# Outer membrane vesicle proteins of a glucose-6-phosphate dehydrogenase mutant versus wild-type Bacteroides thetaiotaomicron (rows 1–228 of 456)

Outer membrane vesicles were collected from cultures of wild-type Bacteroides thetaiotaomicron VPI-5482 and from a mutant lacking BT1221, its glucose-6-phosphate dehydrogenase. This enzyme starts the oxidative pentose phosphate pathway, which supplies NADPH and pentose sugars from glucose-6-phosphate. Losing it can change how the cell senses its carbon status and which polysaccharide utilization loci, each encoding SusC/SusD-type uptake proteins and glycan-degrading enzymes, it switches on.

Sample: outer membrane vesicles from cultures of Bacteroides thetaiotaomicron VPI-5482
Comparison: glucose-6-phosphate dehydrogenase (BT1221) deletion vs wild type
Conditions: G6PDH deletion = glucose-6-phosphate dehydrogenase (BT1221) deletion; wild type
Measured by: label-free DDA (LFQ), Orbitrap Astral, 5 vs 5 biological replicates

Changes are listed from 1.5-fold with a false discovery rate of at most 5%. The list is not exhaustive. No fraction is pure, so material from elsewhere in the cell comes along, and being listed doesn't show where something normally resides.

Of 776 proteins compared, 224 were higher and 232 lower in “G6PDH deletion” than in “wild type”.

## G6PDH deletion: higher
Gene name	Protein id	Protein name	Fold	Consistent replicates	q
BT_0206	Q8ABA4	SusC homolog	470-fold	5/5	2e-08
BT_1324	Q8A850	Phosphate-binding protein	34-fold	5/5	1e-06
BT_0207	Q8ABA3	SusD homolog	33-fold	5/5	3e-09
BT_2655	Q8A4E4	DUF4906 domain-containing protein	20-fold	5/5	6e-07
BT_0210	Q8ABA0	Leucine-rich repeat protein	19-fold	5/5	2e-08
BT_1927	Q8A6F7	Lipoprotein	17-fold	5/5	9e-12
BT_2658	Q8A4E1	Fimbrillin_C domain-containing protein	14-fold	5/5	2e-11
BT_1683	Q8A742	SusC homolog	13-fold	5/5	5e-08
BT_0209	Q8ABA1	DUF5003 domain-containing protein	13-fold	5/5	1e-11
BT_1440	Q8A7T4	SusC homolog	10-fold	5/5	3e-12
BT_3569	Q8A1T9	SusC homolog	9.2-fold	5/5	2e-12
BT_0884	Q8A9D1	Outer membrane efflux protein oprM	9.2-fold	5/5	4e-12
BT_0211	Q8AB99	Leucine-rich repeat protein	9.2-fold	5/5	8e-11
BT_2268	Q8A5H1	SusC homolog	9.1-fold	5/5	3e-12
BT_3670	Q8A1J1	SusC homolog	8.8-fold	5/5	2e-06
BT_2269	Q8A5H0	SusD homolog	8.6-fold	5/5	8e-13
BT_3568	Q8A1U0	SusD homolog	8.5-fold	5/5	7e-13
BT_0504	Q8AAG1	TonB-dependent outer membrane receptor	8-fold	5/5	1e-12
BT_1439	Q8A7T5	SusD homolog	7.8-fold	5/5	2e-11
BT_3567	Q8A1U1	Periplasmic beta-glucosidase	7.5-fold	5/5	2e-11
BT_0954	Q8A963	Putative outer membrane protein	7.1-fold	5/5	0.0004
BT_1452	Q8A7S2	Putative outer membrane protein	6.9-fold	5/5	2e-09
BT_4500	Q89Z77	Fimbrillin family protein	6.7-fold	5/5	4e-12
BT_2659	Q8A4E0	DUF3868 domain-containing protein	6.7-fold	5/5	5e-05
BT_3736	Q8A1D0	YtxH domain-containing protein	6.6-fold	5/5	0.02
BT_p548221	Q8ABX7	PepSY_like domain-containing protein	6.3-fold	5/5	9e-08
BT_2758	Q8A445	Phosphate-selective porin O and P	6.1-fold	5/5	1e-11
alaS	Q8A0M6	Alanine--tRNA ligase	5.8-fold	3/3	0.0008
BT_2757	Q8A446	L-asparaginase II	5.5-fold	5/5	9e-12
BT_4480	Q89Z97	Putative cell surface protein	5.4-fold	5/5	1e-12
BT_1233	Q8A8D4	DUF3845 domain-containing protein	5.3-fold	5/5	2e-07
BT_0190	Q8ABC0	SusC homolog	5.2-fold	5/5	4e-05
BT_1573	Q8A7F1	Porin-like protein	5.1-fold	5/5	5e-11
BT_4090	Q8A0D1	SusC homolog	5.1-fold	5/5	5e-05
BT_2499	Q8A4U8	Peptide methionine sulfoxide reductase MsrB (EC 1.8.4.12) (Peptide-methionine (R)-S-oxide reductase)]	4.9-fold	5/5	2e-08
BT_4677	Q89YQ4	PepSY_like domain-containing protein	4.6-fold	5/5	2e-09
BT_4391	Q89ZI6	Putative metalloendopeptidase	4.6-fold	5/5	2e-07
BT_0294	Q8AB18	Carboxypeptidase regulatory region	4.5-fold	5/5	1e-07
BT_1851	Q8A6M6	TPR-repeat-containing protein	4.5-fold	5/5	1e-07
BT_1066	Q8A7S3	DUF3575 domain-containing protein	4.5-fold	5/5	8e-10
BT_2663	Q8A4D6	Tetratricopeptide repeat family protein	4.5-fold	5/5	8e-09
BT_2894	Q8A3R0	SusC homolog	4.5-fold	5/5	3e-08
BT_3971	Q8A0Q0	Glutathione peroxidase	4.5-fold	5/5	1e-08
BT_4676	Q89YQ5	Putative periplasmic protein	4.3-fold	5/5	1e-10
BT_0502	Q8AAG3	TonB-dependent outer membrane receptor	4.2-fold	5/5	4e-11
BT_1922	Q8A6G2	Putative N-acetylmuramoyl-L-alanine amidase	4.1-fold	5/5	0.0002
BT_2059	Q8A627	Protein TonB	4.1-fold	5/5	2e-07
BT_3769	Q8A197	DUF4890 domain-containing protein	4.1-fold	5/5	1e-10
BT_2081	Q8A605	PCMD domain-containing protein	4.1-fold	5/5	2e-10
BT_0029	Q8ABT1	SusC homolog	3.9-fold	5/5	9e-09
BT_1025	Q8A8Z2	SusC homolog	3.9-fold	5/5	3e-09
BT_2083	Q8A603	Lipocalin-like domain-containing protein	3.9-fold	5/5	3e-07
BT_1558	Q8A7G6	OMP_b-brl domain-containing protein	3.8-fold	5/5	7e-10
BT_4605	Q89YX5	BIG2 domain-containing protein	3.7-fold	5/5	2e-07
BT_2082	Q8A604	OMP_b-brl_2 domain-containing protein	3.7-fold	5/5	7e-10
BT_0218	Q8AB92	Thioredoxin (TRX)	3.6-fold	5/5	0.0006
BT_2500	Q8A4U7	DUF3836 domain-containing protein	3.6-fold	5/5	1e-08
BT_2086	Q8A600	Choloylglycine hydrolase	3.6-fold	5/5	2e-07
BT_1489	Q8A7N5	Vitamin B12 receptor, outer membrane	3.6-fold	5/5	1e-10
BT_1119	Q8A8P8	SusC homolog	3.5-fold	5/5	2e-10
BT_0217	Q8AB93	Nitroreductase-like protein	3.5-fold	5/5	9e-10
BT_1029	Q8A8Y8	SusC homolog	3.4-fold	5/5	0.01
BT_1507	Q8A7L7	DUF4988 domain-containing protein	3.4-fold	5/5	3e-11
BT_1391	Q8A7Y3	Bacterial outer membrane protein	3.4-fold	5/5	4e-10
BT_4649	Q89YT2	DUF4890 domain-containing protein	3.3-fold	5/5	2e-08
BT_1328	Q8A846	DUF3078 domain-containing protein	3.3-fold	5/5	4e-11
BT_1512	Q8A7L2	Cell surface protein	3.3-fold	5/5	7e-11
BT_4721	Q89YL0	OMP_b-brl_2 domain-containing protein	3.3-fold	5/5	5e-08
BT_1456	Q8A7R8	Thioredoxin (TRX)	3.2-fold	5/5	5e-08
BT_1953	Q8A6D1	Putative TonB-linked outer membrane receptor	3.2-fold	5/5	7e-11
BT_1561	Q8A7G3	DUF4783 domain-containing protein	3.2-fold	5/5	3e-06
BT_3724	Q8A1E2	Cationic outer membrane protein	3.2-fold	5/5	4e-10
BT_0157	Q8ABF3	DUF4251 domain-containing protein	3.2-fold	5/5	2e-09
BT_0655	Q8AA10	Superoxide dismutase (EC 1.15.1.1)	3.1-fold	5/5	9e-10
BT_2437	Q8A510	DUF4136 domain-containing protein	3-fold	5/5	2e-08
BT_2094	Q8A5Z2	TonB-dependent receptor	3-fold	5/5	2e-10
BT_1792	Q8A6T4	Putative cell surface protein	2.9-fold	5/5	8e-11
BT_2438	Q8A509	OMP_b-brl domain-containing protein	2.9-fold	5/5	2e-09
BT_2952	Q8A3K2	SusC homolog	2.9-fold	5/5	1e-08
BT_1695	Q8A730	Outer membrane efflux protein	2.9-fold	5/5	9e-08
BT_2502	Q8A4U5	DUF3300 domain-containing protein	2.9-fold	5/5	3e-09
BT_4562	Q89Z15	OMP_b-brl domain-containing protein	2.9-fold	5/5	2e-08
BT_0154	Q8ABF6	Putative periplasmic protease	2.8-fold	5/5	3e-08

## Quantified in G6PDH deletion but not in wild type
Gene name	Accession	Protein name	Replicates detected
BT_3631	Q8A1M8	Outer membrane insertion signal domain protein	5/5
BT_2657	Q8A4E2	Putative lipoprotein	5/5
BT_0691	Q8A9X4	DUF3316 domain-containing protein	4/5
BT_1505	Q8A7L9	Outer membrane protein	5/5
BT_1926	Q8A6F8	OMP_b-brl domain-containing protein	5/5
BT_2390	Q8A552	Putative TonB-dependent transmembrane receptor	5/5
BT_0208	Q8ABA2	DUF4984 domain-containing protein	5/5
BT_2050	Q8A636	Putative lipoprotein	5/5
BT_4744	Q89YI8	Putative multiple inositol polyphosphate histidine phosphatase 1	5/5
BT_0214	Q8AB96	Lipocalin-like domain-containing protein	5/5
BT_2510	Q8A4T7	Malate dehydrogenase	5/5
BT_2289	Q8A5F0	Conserved protein found in conjugate transposon	5/5
atpF	Q8A9U9	ATP synthase subunit b	4/5
BT_1924	Q8A6G0	Putative metal-dependent hydrolase	5/5
BT_3716	Q8A1F0	Rhodanese-like protein	4/5
BT_2444	Q8A503	DUF4988 domain-containing protein	5/5
BT_4332	Q89ZP4	3'-5' exonuclease-like protein	4/5
BT_2240	Q8A5J9	TPR domain-containing protein	5/5
BT_2135	Q8A5V1	Putative lipoprotein	5/5
BT_4481	Q89Z96	Outer membrane protein	5/5
BT_3977	Q8A0P4	TonB-dependent receptor domain protein	5/5
ribBA	Q8A528	Riboflavin biosynthesis protein RibBA	5/5
atpA	Q8A9U7	ATP synthase subunit alpha	5/5
BT_3633	Q8A1M6	SusC homolog	5/5
BT_1501	Q8A7M3	Major outer membrane protein OmpA	5/5
BT_0086	Q8ABM4	Conserved protein found in conjugate transposon	5/5
BT_3050	Q8A3A4	Chitinase	4/5
BT_4227	Q89ZZ4	Fimbrillin_C domain-containing protein	4/5
BT_3681	Q8A1I0	SusD homolog	4/5
BT_3672	Q8A1I9	DUF4361 domain-containing protein	4/5
BT_0306	Q8AB06	Outer membrane protein oprM	4/5
rpsI	Q8A0Z5	Small ribosomal subunit protein uS9	4/5
BT_2835	Q8A3W9	Protein-export membrane protein SecF]	4/5
BT_1196	Q8A8H1	Pyruvate carboxylase subunit B	4/5

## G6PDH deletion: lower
Gene	Protein id	Protein name	Fold	Consistent replicates	q
BT_4295	Q89ZT1	Putative chitobiase	55-fold	3/3	5e-07
BT_2560	Q8A4N9	SusC homolog	35-fold	2/2	7e-06
BT_3792	Q8A174	Putative alpha-1,6-mannanase	34-fold	5/5	7e-10
BT_4268	Q89ZS9	SusD homolog	34-fold	2/2	1e-05
BT_3787	Q8A179	IPT/TIG domain-containing protein	27-fold	5/5	1e-08
BT_3222	Q8A2T3	DUF4848 domain-containing protein	26-fold	5/5	3e-09
BT_0362	Q8AAV2	SusC homolog	26-fold	3/3	5e-07
BT_2904	Q8A3Q0	SusD homolog	19-fold	3/3	3e-07
BT_3791	Q8A175	Concanavalin A-like lectin/glucanase	18-fold	5/5	2e-07
BT_2676	Q8A4C7	OMP_b-brl domain-containing protein	17-fold	3/3	2e-09
BT_4246	Q89ZX5	SusD homolog	15-fold	5/5	8e-08
BT_4299	Q89ZS7	Putative cell surface protein	15-fold	4/4	0.0003
BT_4633	Q89YU8	SusD homolog	13-fold	5/5	2e-08
BT_2807	Q8A3Z7	Glycoside hydrolase, family 35	13-fold	4/4	8e-07
BT_4166	Q8A055	Putative lipoprotein	12-fold	4/4	2e-07
rpsB	Q8A0Z4	Small ribosomal subunit protein uS2	12-fold	4/4	8e-05
BT_4634	Q89YU7	SusC homolog	12-fold	5/5	3e-08
BT_3790	Q8A176	DUF4361 domain-containing protein	10-fold	5/5	2e-08
BT_2816	Q8A3Y8	TPR domain-containing protein	9.9-fold	5/5	1e-05
BT_3788	Q8A178	SusC homolog	9.8-fold	5/5	2e-10
BT_3751	Q8A1B5	SusC homolog	9.4-fold	5/5	4e-07
BT_3752	Q8A1B4	SusD homolog	8.7-fold	5/5	1e-07
BT_4167	Q8A054	FAS1 domain-containing protein	8.5-fold	5/5	2e-08
susF	G8JZS6	Outer membrane protein SusF	8.3-fold	5/5	5e-11
BT_3789	Q8A177	SusD homolog	8.2-fold	5/5	5e-10
BT_4245	Q89ZX6	DUF1735 domain-containing protein	7.7-fold	5/5	2e-06
BT_2817	Q8A3Y7	Putative TonB-dependent receptor	7.6-fold	5/5	6e-07
BT_0318	Q8AAZ4	SusD homolog	7.4-fold	5/5	1e-10
BT_4382	Q89ZJ5	DUF4831 family protein	7.3-fold	5/5	1e-09
BT_4244	Q89ZX7	Peptidase M60 domain-containing protein	7-fold	5/5	7e-05
BT_0319	Q8AAZ3	SusD/RagB family nutrient-binding outer membrane lipoprotein	6.9-fold	5/5	2e-10
BT_2805	Q8A3Z9	SusC homolog	6.9-fold	5/5	5e-07
BT_1871	Q8A6L0	Retaining alpha-galactosidase	6.9-fold	4/4	2e-07
BT_3413	Q8A292	DUF5723 domain-containing protein	6.5-fold	5/5	1e-12
BT_3346	Q8A2F9	SusC homolog	6.4-fold	5/5	0.003
BT_4165	Q8A056	SusD homolog	6.4-fold	4/4	3e-06
BT_2623	Q8A4H6	Putative alpha-1,6-mannanase	6.4-fold	5/5	3e-09
BT_3753	Q8A1B3	Endo-beta-N-acetylglucosaminidase F2 (Mannosyl-glycoprotein endo-beta-N-acetyl-glucosaminidase F2)	6.2-fold	5/5	2e-07
BT_3960	Q8A0R1	Alpha-1,2-mannosidase-like protein	6-fold	5/5	1e-09
BT_1047	Q8A8X0	SusD homolog	6-fold	4/4	7e-06
BT_3013	Q8A3E1	SusD homolog	6-fold	5/5	4e-07
BT_2627	Q8A4H2	Putative cell surface protein, have conserved domain	5.7-fold	5/5	1e-07
BT_0692	Q8A9X3	Putative calcineurin superfamily phosphohydrolase	5.7-fold	5/5	2e-09
BT_2624	Q8A4H5	DUF4361 domain-containing protein	5.3-fold	5/5	4e-10
BT_1072	Q8A8U5	DUF4251 domain-containing protein	5.3-fold	5/5	4e-07
BT_3750	Q8A1B6	SusC homolog	5.2-fold	5/5	5e-08
BT_2626	Q8A4H3	SusC homolog	5.2-fold	5/5	2e-10
BT_3959	Q8A0R2	SusD homolog	5.2-fold	5/5	2e-09
BT_4247	Q89ZX4	SusC homolog	5.1-fold	5/5	1e-10
BT_4406	Q89ZH1	Putative secreted endoglycosidase	4.9-fold	3/3	0.005
BT_0451	Q8AAL3	SusD homolog	4.9-fold	5/5	1e-09
BT_4725	Q89YK6	SusD homolog	4.7-fold	5/5	1e-09
BT_2451	Q8A4Z6	Putative pyrogenic exotoxin B	4.6-fold	5/5	2e-07
BT_4724	Q89YK7	SusC homolog	4.4-fold	5/5	9e-12
BT_3854	Q8A117	SusC homolog	4.4-fold	5/5	3e-09
BT_3855	Q8A116	SusD homolog	4.4-fold	5/5	5e-09
BT_1049	Q8A8W8	Putative patatin-like protein	4.4-fold	5/5	1e-09
BT_3856	Q8A115	DUF3823 domain-containing protein	4.3-fold	5/5	4e-08
BT_3025	Q8A3C9	SusD homolog	4.3-fold	5/5	7e-08
BT_3860	Q8A111	Concanavalin A-like lectin/glucanase	4.3-fold	5/5	3e-09
BT_3859	Q8A112	GxGYxY motif-containing protein	4.3-fold	5/5	2e-08
rplV	Q8A481	Large ribosomal subunit protein uL22	4.2-fold	2/2	0.03
BT_3437	Q8A269	MACPF domain-containing protein	3.9-fold	5/5	6e-07
BT_4163	Q8A058	FAS1 domain-containing protein	3.9-fold	5/5	4e-07
BT_2559	Q8A4P0	SusD homolog	3.9-fold	5/5	7e-06
BT_1073	Q8A8U4	DUF4136 domain-containing protein	3.9-fold	5/5	5e-09
BT_2905	Q8A3P9	SusC homolog	3.9-fold	5/5	2e-08
BT_3958	Q8A0R3	SusC homolog	3.9-fold	5/5	9e-09
BT_4726	Q89YK5	Glycerophosphoryl diester phosphodiesterase	3.8-fold	5/5	3e-10
BT_0755	Q8A9R0	SusD homolog	3.8-fold	5/5	1e-08
BT_0317	Q8AAZ5	SusC homolog	3.8-fold	5/5	5e-11
BT_3861	Q8A110	Concanavalin A-like lectin/glucanase	3.7-fold	5/5	2e-08
BT_4038	Q8A0I3	SusD homolog	3.6-fold	5/5	5e-08
BT_3754	Q8A1B2	Concanavalin A-like lectin/glucanase	3.6-fold	2/2	6e-05
BT_0452	Q8AAL2	SusC homolog	3.6-fold	5/5	7e-10
BT_3984	Q8A0N7	SusD homolog	3.6-fold	5/5	1e-08
BT_0866	Q8A9E9	SusD homolog	3.6-fold	5/5	5e-06
BT_3223	Q8A2T2	OMP_b-brl domain-containing protein	3.5-fold	5/5	0.0007
BT_1074	Q8A8U3	OMP_b-brl domain-containing protein	3.4-fold	5/5	2e-07
BT_0450	Q8AAL4	DUF5018 domain-containing protein	3.4-fold	5/5	8e-07
BT_3961	Q8A0R0	DUF4302 domain-containing protein	3.4-fold	5/5	7e-09
BT_1789	Q8A6T7	Aminopeptidase	3.4-fold	5/5	1e-05
BT_2173	Q8A5R5	SusD homolog	3.4-fold	5/5	1e-07
BT_1050	Q8A8W7	Coagulation factor 5/8 type, C-terminal	3.3-fold	5/5	1e-07

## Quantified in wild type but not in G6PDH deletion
Gene name	Protein id	Name	Replicates detected
BT_4363	Q89ZL4	Putative alkaline phosphatase	5/5
BT_2798	Q8A406	Carboxy-terminal processing protease	5/5
BT_4489	Q89Z88	DUF4270 domain-containing protein	5/5
BT_0511	Q8AAF4	Lipoprotein	5/5
BT_4358	Q89ZL9	SusD homolog	5/5
BT_1283	Q8A891	Putative patatin-like protein	5/5
BT_4086	Q8A0D5	DUF5004 domain-containing protein	4/5
BT_0896	Q8A9B9	Putative patatin-like phospholipase	5/5
BT_1425	Q8A7U9	DUF541 domain-containing protein	5/5
BT_3784	Q8A182	Putative alpha-1,2-mannosidase	5/5
BT_3793	Q8A173	Lipoprotein	4/5
BT_4405	Q89ZH2	SusD homolog	5/5
BT_2903	Q8A3Q1	Galactose-binding like protein	5/5
BT_0365	Q8AAU9	Concanavalin A-like lectin/glucanase	5/5
BT_1281	Q8A893	SusD homolog	5/5
BT_2676a	E7MCA6	DUF4377 domain-containing protein	5/5
BT_3120	Q8A335	MAC/Perforin domain protein	4/5
BT_0270	Q8AB41	FAS1 domain-containing protein	4/5
BT_0591	Q8AA74	DUF3078 domain-containing protein	5/5
BT_0363	Q8AAV1	SusD homolog	4/5
BT_1620	Q8A7A5	SusD homolog	4/5
BT_0627	Q8AA38	Probable transcriptional regulatory protein BT_0627	4/5
BT_3079	Q8A376	CotH protein	4/5
pyrG	Q8AA75	CTP synthase	4/5
BT_3347	Q8A2F8	Quinoprotein amine dehydrogenase	4/5
BT_3857	Q8A114	Flavodoxin-like protein	5/5
rpsC	Q8A482	Small ribosomal subunit protein uS3	4/5

The strongest increase is in the BT0206–BT0211 cluster (a SusC/SusD pair with leucine-rich repeat and DUF5003 proteins), together with a phosphate-binding protein and a phosphate-selective porin. Components of the alpha-mannan utilization locus around BT3787–BT3792 and several other SusC/SusD pairs fall sharply. The comparison rests on a single mutant strain, and vesicle preparations carry variable amounts of cytoplasmic proteins.